LOC101254617 (Cysteine synthase), Solanum lycopersicum [A0A3Q7HLK8]

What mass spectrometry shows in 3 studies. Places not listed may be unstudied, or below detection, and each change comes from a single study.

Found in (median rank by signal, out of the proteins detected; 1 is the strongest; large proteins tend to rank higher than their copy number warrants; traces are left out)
- stamen  no. 690 of 2100 (1 study)
- leaf  no. 1200 of 2100 (1 study)

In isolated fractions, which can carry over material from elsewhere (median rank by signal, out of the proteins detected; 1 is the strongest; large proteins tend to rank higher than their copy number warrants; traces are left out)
- phloem exudate  no. 280 of 1900 (1 study)